**Vitis vinifera Uncharacterized protein (VIT_06s0004g01910)**

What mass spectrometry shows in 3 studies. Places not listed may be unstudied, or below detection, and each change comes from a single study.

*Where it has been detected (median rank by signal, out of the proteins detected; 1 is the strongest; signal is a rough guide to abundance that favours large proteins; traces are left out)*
- leaf petiole (Vitis vinifera with Grapevine red blotch virus)	#270 of 4000 (1 study)
- young leaf	#250 of 2400 (1 study)
- leaf petiole	#350 of 3900 (1 study)
- young leaf (Vitis vinifera with Grapevine red blotch virus)	#280 of 2400 (1 study)
- leaf (Vitis vinifera with Grapevine red blotch virus)	#390 of 3000 (1 study)
- leaf	#470 of 2900 (1 study)
- berry mesocarp	#380 of 1400 (1 study)
- berry skin (Vitis vinifera with Vitis labrusca)	#320 of 820 (1 study)
- berry skin (Vitis vinifera with Vitis berlandieri with Vitis riparia)	#400 of 1000 (1 study)
- berry skin	#430 of 1000 (1 study)

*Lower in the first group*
- veraison vs pre-veraison, in berry mesocarp of Niagara Rosada grapevine: 3.8× (n=3)
- post-veraison vs pre-veraison, in berry mesocarp of Niagara Rosada grapevine: 3.3× (n=3)